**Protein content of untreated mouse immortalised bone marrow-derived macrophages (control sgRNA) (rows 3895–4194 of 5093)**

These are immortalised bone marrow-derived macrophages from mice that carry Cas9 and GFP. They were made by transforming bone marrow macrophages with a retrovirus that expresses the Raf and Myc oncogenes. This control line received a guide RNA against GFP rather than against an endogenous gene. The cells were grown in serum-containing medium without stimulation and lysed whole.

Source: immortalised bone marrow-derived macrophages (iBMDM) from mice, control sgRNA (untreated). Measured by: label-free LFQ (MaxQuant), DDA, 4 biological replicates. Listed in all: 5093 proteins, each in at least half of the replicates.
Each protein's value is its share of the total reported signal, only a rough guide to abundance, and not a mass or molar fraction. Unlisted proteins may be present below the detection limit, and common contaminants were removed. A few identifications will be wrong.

Gene name	Description	Amount (ppm)	Found in
Acp6	Lysophosphatidic acid phosphatase type 6	24	4/4
Ntan1	Protein N-terminal asparagine amidohydrolase	24	3/4
Nudt2	Bis(5'-nucleosyl)-tetraphosphatase [asymmetrical]	24	4/4
Zmat2	Zinc finger matrin-type protein 2	24	4/4
Haus4	HAUS augmin-like complex subunit 4	24	4/4
Wdtc1	WD and tetratricopeptide repeats protein 1	24	4/4
Cdk9	Cyclin-dependent kinase 9	24	4/4
Ifit2	Interferon-induced protein with tetratricopeptide repeats 2	24	4/4
Malt1	Mucosa-associated lymphoid tissue lymphoma translocation protein 1 homolog	24	4/4
Smarcal1	SWI/SNF-related matrix-associated actin-dependent regulator of chromatin subfamily A-like protein 1	24	4/4
Pqbp1	Polyglutamine-binding protein 1	23	3/4
Mrpl21	Large ribosomal subunit protein bL21m	23	4/4
Tbc1d5	TBC1 domain family member 5	23	4/4
Tax1bp1	Tax1-binding protein 1 homolog	23	4/4
Zfyve26	Zinc finger FYVE domain-containing protein 26	23	3/4
Nab1	NGFI-A-binding protein 1	23	4/4
Tab1	TGF-beta-activated kinase 1 and MAP3K7-binding protein 1	23	4/4
Hmga2	High mobility group protein HMGI-C	23	4/4
Cinp	Cyclin-dependent kinase 2-interacting protein	23	4/4
Ergic3	Endoplasmic reticulum-Golgi intermediate compartment protein 3	23	3/4
Ube3c	Ubiquitin-protein ligase E3C	23	4/4
Sumf2	Inactive C-alpha-formylglycine-generating enzyme 2	23	4/4
Irf2	Interferon regulatory factor 2	23	4/4
Retreg3	Reticulophagy regulator 3	23	3/4
Scyl2	SCY1-like protein 2	23	4/4
Clptm1	Putative lipid scramblase CLPTM1	23	4/4
Prmt9	Protein arginine N-methyltransferase 9	23	4/4
Rnaseh2b	Ribonuclease H2 subunit B	23	4/4
Bnip1	Vesicle transport protein SEC20	23	4/4
Grhpr	Glyoxylate reductase/hydroxypyruvate reductase	23	4/4
Cnpy4	Protein canopy homolog 4	23	4/4
Acp2	Lysosomal acid phosphatase	23	4/4
Polk	DNA polymerase kappa	23	4/4
Ccdc12	Coiled-coil domain-containing protein 12	23	4/4
Snx8	Sorting nexin-8	23	4/4
Rai14	Ankycorbin	23	4/4
Tlr3	Toll-like receptor 3	23	3/4
Cdk7	Cyclin-dependent kinase 7	23	4/4
Gkap1	G kinase-anchoring protein 1	23	4/4
Stard5	StAR-related lipid transfer protein 5	23	4/4
Ppp2r5a	Serine/threonine-protein phosphatase 2A 56 kDa regulatory subunit alpha isoform	23	4/4
Abcc4	ATP-binding cassette sub-family C member 4	23	4/4
Sfswap	Splicing factor, suppressor of white-apricot homolog	23	4/4
Nol9	Polynucleotide 5'-hydroxyl-kinase NOL9	23	4/4
Sh3bp1	SH3 domain-binding protein 1	23	4/4
Fam91a1	Protein FAM91A1	23	4/4
Lat2	Linker for activation of T-cells family member 2	23	3/4
Nectin1	Nectin-1	23	4/4
Smg8	Nonsense-mediated mRNA decay factor SMG8	23	4/4
Prkd2	Serine/threonine-protein kinase D2	23	4/4
Ftsj3	pre-rRNA 2'-O-ribose RNA methyltransferase FTSJ3	23	4/4
Smg7	Nonsense-mediated mRNA decay factor SMG7	23	4/4
Rhot1	Mitochondrial Rho GTPase 1	23	4/4
Cdc42se1	CDC42 small effector protein 1	23	4/4
Eml3	Echinoderm microtubule-associated protein-like 3	23	4/4
Map4k5	Mitogen-activated protein kinase kinase kinase kinase 5	23	4/4
Trip4	Activating signal cointegrator 1	23	4/4
Dlgap5	Disks large-associated protein 5	23	4/4
Anapc10	Anaphase-promoting complex subunit 10	23	4/4
Tlr9	Toll-like receptor 9	23	4/4
Fbxl15	F-box/LRR-repeat protein 15	23	4/4
Sil1	Nucleotide exchange factor SIL1	23	4/4
Decr2	Peroxisomal 2,4-dienoyl-CoA reductase [(3E)-enoyl-CoA-producing]	23	4/4
Rmnd5a	E3 ubiquitin-protein ligase RMND5A	23	4/4
Ercc1	DNA excision repair protein ERCC-1	23	4/4
Polr1h	DNA-directed RNA polymerase I subunit RPA12	23	4/4
B4galt5	Beta-1,4-galactosyltransferase 5	23	4/4
Dcaf12	DDB1- and CUL4-associated factor 12	23	4/4
Fcer1g	High affinity immunoglobulin epsilon receptor subunit gamma	23	3/4
Ptgr1	Prostaglandin reductase 1	23	4/4
Dicer1	Endoribonuclease Dicer	22	4/4
Hbs1l	HBS1-like protein	22	4/4
Mllt3	Protein AF-9	22	4/4
Exoc2	Exocyst complex component 2	22	4/4
Tgfb1	Transforming growth factor beta-1 proprotein	22	4/4
Slc12a2	Solute carrier family 12 member 2	22	4/4
Cep76	Centrosomal protein of 76 kDa	22	4/4
Fbxo21	F-box only protein 21	22	4/4
Cit	Citron Rho-interacting kinase	22	4/4
Ubxn7	UBX domain-containing protein 7	22	4/4
Mmut	Methylmalonyl-CoA mutase, mitochondrial	22	4/4
Snap29	Synaptosomal-associated protein 29	22	4/4
Racgap1	Rac GTPase-activating protein 1	22	4/4
Qpctl	Glutaminyl-peptide cyclotransferase-like protein	22	4/4
Spns1	Protein spinster homolog 1	22	4/4
Aldh4a1	Delta-1-pyrroline-5-carboxylate dehydrogenase, mitochondrial	22	4/4
Znf668	Zinc finger protein 668	22	4/4
Znf687	Zinc finger protein 687	22	4/4
Znhit6	Box C/D snoRNA protein 1	22	3/4
Myadm	Myeloid-associated differentiation marker	22	3/4
Pom121	Nuclear envelope pore membrane protein POM 121	22	3/4
Mphosph6	M-phase phosphoprotein 6	22	3/4
Mrpl44	Large ribosomal subunit protein mL44	22	4/4
Alas1	5-aminolevulinate synthase, non-specific, mitochondrial	22	4/4
Xrn1	5'-3' exoribonuclease 1	22	4/4
Q8R3Y5	Uncharacterized protein C19orf47 homolog	22	4/4
Gbe1	1,4-alpha-glucan-branching enzyme	22	4/4
Selenos	Selenoprotein S	22	3/4
Med12	Mediator of RNA polymerase II transcription subunit 12	22	4/4
Noa1	Nitric oxide-associated protein 1	22	4/4
Hsdl1	Inactive hydroxysteroid dehydrogenase-like protein 1	22	4/4
Ptprj	Receptor-type tyrosine-protein phosphatase eta	22	4/4
Cdk5rap2	CDK5 regulatory subunit-associated protein 2	22	4/4
Med14	Mediator of RNA polymerase II transcription subunit 14	22	4/4
Tada1	Transcriptional adapter 1	22	4/4
Ung	Uracil-DNA glycosylase	22	4/4
Dennd10	DENN domain-containing protein 10	22	4/4
Tubgcp3	Gamma-tubulin complex component 3	22	4/4
Ranbp9	Ran-binding protein 9	22	4/4
Znf740	Zinc finger protein 740	22	4/4
Gsdme	Gasdermin-E	22	4/4
Sec62	Translocation protein SEC62	22	4/4
Lrrc57	Leucine-rich repeat-containing protein 57	22	4/4
Casp7	Caspase-7	22	4/4
Sdhd	Succinate dehydrogenase [ubiquinone] cytochrome b small subunit, mitochondrial	22	3/4
Arid4a	AT-rich interactive domain-containing protein 4A	22	4/4
Znf592	Zinc finger protein 592	22	4/4
Ogfod1	Prolyl 3-hydroxylase OGFOD1	22	4/4
Yipf6	Protein YIPF6	22	4/4
Gzf1	GDNF-inducible zinc finger protein 1	22	3/4
Iqsec1	IQ motif and SEC7 domain-containing protein 1	22	3/4
Riok3	Serine/threonine-protein kinase RIO3	22	4/4
Ndufb3	NADH dehydrogenase [ubiquinone] 1 beta subcomplex subunit 3	22	2/4
Kif2c	Kinesin-like protein KIF2C	22	4/4
Shtn1	Shootin-1	22	4/4
Spryd4	SPRY domain-containing protein 4	22	4/4
Cd86	T-lymphocyte activation antigen CD86	22	3/4
Tmlhe	Trimethyllysine dioxygenase, mitochondrial	22	4/4
Gse1	Genetic suppressor element 1	22	4/4
Crtc2	CREB-regulated transcription coactivator 2	22	4/4
Nt5dc3	5'-nucleotidase domain-containing protein 3	22	4/4
Trim32	E3 ubiquitin-protein ligase TRIM32	22	4/4
Kdm5c/Kdm5d	Lysine-specific demethylase 5C	22	4/4
Tpmt	Thiopurine S-methyltransferase	21	4/4
Ppp4r3b	Serine/threonine-protein phosphatase 4 regulatory subunit 3B	21	4/4
Chd8	Chromodomain-helicase-DNA-binding protein 8	21	4/4
Scarb1	Scavenger receptor class B member 1	21	4/4
Znf609	Zinc finger protein 609	21	4/4
Arhgap22	Rho GTPase-activating protein 22	21	4/4
Chn2	Beta-chimaerin	21	4/4
Q8VE95	UPF0598 protein C8orf82 homolog	21	4/4
Deptor	DEP domain-containing mTOR-interacting protein	21	4/4
Rab11fip5	Rab11 family-interacting protein 5	21	4/4
Aplp2	Amyloid beta precursor like protein 2	21	4/4
Brca1	Breast cancer type 1 susceptibility protein homolog	21	3/4
Erlin1	Erlin-1	21	3/4
Nudt4/Nudt11/Nudt10	Diphosphoinositol polyphosphate phosphohydrolase 2	21	4/4
Arf4	ADP-ribosylation factor 4	21	4/4
Rbm4b/Rbm4	RNA-binding protein 4B	21	4/4
St3gal5	Lactosylceramide alpha-2,3-sialyltransferase	21	4/4
Med16	Mediator of RNA polymerase II transcription subunit 16	21	4/4
Septin6	Septin-6	21	4/4
Chchd4	Mitochondrial intermembrane space import and assembly protein 40	21	4/4
Traf1	TNF receptor-associated factor 1	21	3/4
Cebpb	CCAAT/enhancer-binding protein beta	21	3/4
Alkbh3	Alpha-ketoglutarate-dependent dioxygenase alkB homolog 3	21	4/4
Basp1	Brain acid soluble protein 1	21	4/4
Cox10	Protoheme IX farnesyltransferase, mitochondrial	21	2/4
Nudt13	NAD(P)H pyrophosphatase NUDT13, mitochondrial	21	4/4
Rnpc3	RNA-binding region-containing protein 3	21	4/4
Ca5b	Carbonic anhydrase 5B, mitochondrial	21	4/4
Mon2	Protein MON2 homolog	21	3/4
Otud5	OTU domain-containing protein 5	21	4/4
Pex14	Peroxisomal membrane protein PEX14	21	4/4
Znf771	Zinc finger protein 771	21	4/4
Lmtk2	Serine/threonine-protein kinase LMTK2	21	4/4
N4bp1	NEDD4-binding protein 1	21	4/4
Ppil1	Peptidyl-prolyl cis-trans isomerase-like 1	21	4/4
Strbp	Spermatid perinuclear RNA-binding protein	21	4/4
Filip1l	Filamin A-interacting protein 1-like	21	4/4
rp9	Retinitis pigmentosa 9 protein homolog	21	4/4
Snx27	Sorting nexin-27	21	3/4
Rhot2	Mitochondrial Rho GTPase 2	21	4/4
Kin	DNA/RNA-binding protein KIN17	21	4/4
Rgs12	Regulator of G-protein signaling 12	21	4/4
Plekhm1	Pleckstrin homology domain-containing family M member 1	21	4/4
Nsd2	Histone-lysine N-methyltransferase NSD2	21	4/4
Dhcr24	Delta(24)-sterol reductase	21	4/4
Nadk2	NAD kinase 2, mitochondrial	21	4/4
Pdxp	Chronophin	21	3/4
Tmem120b	Transmembrane protein 120B	21	4/4
Sfr1	Swi5-dependent recombination DNA repair protein 1 homolog	21	3/4
Ice1	Little elongation complex subunit 1	21	4/4
Syvn1	E3 ubiquitin-protein ligase synoviolin	21	4/4
Golm1	Golgi membrane protein 1	21	4/4
Clec4d	C-type lectin domain family 4 member D	20	4/4
Arhgap10	Rho GTPase-activating protein 10	20	3/4
Ckap2	Cytoskeleton-associated protein 2	20	4/4
Tomm22	Mitochondrial import receptor subunit TOM22 homolog	20	4/4
Cep44	Centrosomal protein of 44 kDa	20	2/4
Qrsl1	Glutamyl-tRNA(Gln) amidotransferase subunit A, mitochondrial	20	4/4
Wiz	Protein Wiz	20	4/4
Crebbp	Histone lysine acetyltransferase CREBBP	20	4/4
Q3UE31	Uncharacterized protein KIAA0930 homolog	20	4/4
Ptpra	Receptor-type tyrosine-protein phosphatase alpha	20	4/4
Dtd2	D-aminoacyl-tRNA deacylase 2	20	4/4
Cyld	Ubiquitin carboxyl-terminal hydrolase CYLD	20	4/4
FRRS1	Ferric-chelate reductase 1	20	4/4
Arrb1	Beta-arrestin-1	20	4/4
L2hgdh	L-2-hydroxyglutarate dehydrogenase, mitochondrial	20	4/4
Bag1	BAG family molecular chaperone regulator 1	20	3/4
Aff1	AF4/FMR2 family member 1	20	4/4
Zkscan1	Zinc finger protein with KRAB and SCAN domains 1	20	4/4
Ccdc25	Coiled-coil domain-containing protein 25	20	3/4
Ngly1	Peptide-N(4)-(N-acetyl-beta-glucosaminyl)asparagine amidase	20	4/4
Gle1	mRNA export factor GLE1	20	4/4
Ddrgk1	DDRGK domain-containing protein 1	20	4/4
Cuedc2	CUE domain-containing protein 2	20	4/4
Atg7	Ubiquitin-like modifier-activating enzyme ATG7	20	4/4
Ino80c	INO80 complex subunit C	20	3/4
Kcnn4	Intermediate conductance calcium-activated potassium channel protein 4	20	4/4
Akt1s1	Proline-rich AKT1 substrate 1	20	4/4
Tefm	Transcription elongation factor, mitochondrial	20	4/4
Nfatc3	Nuclear factor of activated T-cells, cytoplasmic 3	20	4/4
Ssr2	Translocon-associated protein subunit beta	20	3/4
Pdhx	Pyruvate dehydrogenase protein X component, mitochondrial	20	4/4
Vps28	Vacuolar protein sorting-associated protein 28 homolog	20	4/4
Gigyf1	GRB10-interacting GYF protein 1	20	4/4
Eif4ebp2	Eukaryotic translation initiation factor 4E-binding protein 2	20	4/4
Rap2c	Ras-related protein Rap-2c	20	4/4
Med24	Mediator of RNA polymerase II transcription subunit 24	20	4/4
Helz2	3'-5' exoribonuclease HELZ2	20	4/4
Rint1	RAD50-interacting protein 1	20	3/4
Prr14	Proline-rich protein 14	20	3/4
Mark3	MAP/microtubule affinity-regulating kinase 3	20	4/4
Gpalpp1	GPALPP motifs-containing protein 1	20	4/4
Tbc1d23	TBC1 domain family member 23	20	3/4
Akr1b7	Aldo-keto reductase family 1 member B7	20	4/4
Dido1	Death-inducer obliterator 1	20	4/4
Cmip	C-Maf-inducing protein	20	4/4
Epha2	Ephrin type-A receptor 2	20	4/4
Slc1a5	Neutral amino acid transporter B(0)	20	4/4
Ccdc88a	Girdin	20	4/4
Rad51	DNA repair protein RAD51 homolog 1	20	4/4
Apbb2	Amyloid beta precursor protein binding family B member 2	20	4/4
Ndufs7	NADH dehydrogenase [ubiquinone] iron-sulfur protein 7, mitochondrial	20	4/4
Pfdn2	Prefoldin subunit 2	20	4/4
Ube2g1	Ubiquitin-conjugating enzyme E2 G1	20	3/4
Gosr2	Golgi SNAP receptor complex member 2	20	4/4
Slc35e1	Solute carrier family 35 member E1	20	4/4
QNG1	Queuosine 5'-phosphate N-glycosylase/hydrolase	20	4/4
Mrpl32	Large ribosomal subunit protein bL32m	20	3/4
Rbm42	RNA-binding protein 42	20	4/4
Slc25a10	Mitochondrial dicarboxylate carrier	20	4/4
Ppp2r2d	Serine/threonine-protein phosphatase 2A 55 kDa regulatory subunit B delta isoform	20	4/4
Trappc12	Trafficking protein particle complex subunit 12	20	4/4
Golga2	Golgin subfamily A member 2	20	4/4
Rdh14	Retinol dehydrogenase 14	20	4/4
Pex5	Peroxisomal targeting signal 1 receptor	20	4/4
Tssc4	U5 small nuclear ribonucleoprotein TSSC4	20	3/4
Dna2	DNA replication ATP-dependent helicase/nuclease DNA2	20	4/4
Mtm1	Myotubularin	19	4/4
Mettl17	Ribosome assembly protein METTL17, mitochondrial	19	4/4
Bcs1l	Mitochondrial chaperone BCS1	19	4/4
Klhdc2	Kelch domain-containing protein 2	19	4/4
B3gat3	Galactosylgalactosylxylosylprotein 3-beta-glucuronosyltransferase 3	19	4/4
Kiaa2013	Uncharacterized protein KIAA2013	19	2/4
Slain2	SLAIN motif-containing protein 2	19	4/4
Xiap	E3 ubiquitin-protein ligase XIAP	19	4/4
Trps1	Zinc finger transcription factor Trps1	19	4/4
Nrp1	Neuropilin-1	19	4/4
Ttc4	Tetratricopeptide repeat protein 4	19	3/4
Csnk1g1	Casein kinase I isoform gamma-1	19	4/4
Pacs2	Phosphofurin acidic cluster sorting protein 2	19	4/4
Zfp646	Zinc finger protein 646	19	3/4
Ralgapa2	Ral GTPase-activating protein subunit alpha-2	19	4/4
Fbxo22	F-box only protein 22	19	3/4
Kdm3a	Lysine-specific demethylase 3A	19	3/4
Mga	MAX gene-associated protein	19	3/4
Orc3	Origin recognition complex subunit 3	19	4/4
Renbp	N-acylglucosamine 2-epimerase	19	4/4
Osbpl9	Oxysterol-binding protein-related protein 9	19	4/4
Them6	Protein THEM6	19	4/4
Hdhd5	Haloacid dehalogenase-like hydrolase domain-containing 5	19	4/4
Tnrc6b	Trinucleotide repeat-containing gene 6B protein	19	4/4
Lrrc75a	Leucine-rich repeat-containing protein 75A	19	4/4
Rabl6	Rab-like protein 6	19	4/4
Slc25a17	Peroxisomal membrane protein PMP34	19	3/4
Ap2s1	AP-2 complex subunit sigma	19	4/4
Slc12a9	Solute carrier family 12 member 9	19	3/4
Arhgap21	Rho GTPase-activating protein 21	19	4/4
Nt5dc1	5'-nucleotidase domain-containing protein 1	19	4/4
Afg2b	ATPase family gene 2 protein homolog B	19	4/4
Ube2g2	Ubiquitin-conjugating enzyme E2 G2	19	4/4
Acot11	Acyl-coenzyme A thioesterase 11	19	4/4
Ifih1	Interferon-induced helicase C domain-containing protein 1	19	3/4
Fam185a	Protein FAM185A	19	4/4
Casp2	Caspase-2	19	4/4
Lcmt2	tRNA wybutosine-synthesizing protein 4	19	4/4
Fibp	Acidic fibroblast growth factor intracellular-binding protein	19	4/4
Acbd5	Acyl-CoA-binding domain-containing protein 5	19	4/4
Trim41	E3 ubiquitin-protein ligase TRIM41	19	4/4
Zyg11b	Protein zyg-11 homolog B	19	4/4
Rbm47	RNA-binding protein 47	19	4/4
Dock9	Dedicator of cytokinesis protein 9	19	4/4
Cog8	Conserved oligomeric Golgi complex subunit 8	19	4/4
Stag1	Cohesin subunit SA-1	19	4/4
Gimap4	GTPase IMAP family member 4	19	4/4
Orc5	Origin recognition complex subunit 5	19	3/4
Mybl2	Myb-related protein B	19	4/4